TBC1 domain family member 23 (TBC1D23), Gallus gallus

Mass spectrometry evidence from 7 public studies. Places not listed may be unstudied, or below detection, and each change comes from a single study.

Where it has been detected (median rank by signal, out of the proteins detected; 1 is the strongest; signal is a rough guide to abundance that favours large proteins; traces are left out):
• bursa of Fabricius (Gallus gallus with Reticuloendotheliosis virus)  no. 2800 of 5600 (1 study)
• chondrogenic micromass culture  no. 3100 of 5900 (1 study)
• liver  no. 3300 of 5300 (1 study)
• brain  no. 3700 of 6300 (1 study)
• midbrain  no. 3800 of 5800 (1 study)
• DT40 cells  no. 4000 of 6100 (1 study)

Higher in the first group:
• chondrogenic micromass cultures from chicken embryonic limb bud chondroprogenitor cells | day 15 vs day 1 of chondrogenic culture | 2.1× (n=3)
• chondrogenic micromass cultures from chicken embryonic limb bud chondroprogenitor cells | day 6 vs day 1 of chondrogenic culture | 2× (n=3)

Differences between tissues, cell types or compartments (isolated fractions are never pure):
• Gallus gallus embryo cells | migrasomes (collagen) vs cell body | 1.4× lower (n=3)
• Gallus gallus embryo cells | migrasomes (trypsin) vs cell body | 1.5× lower (n=2)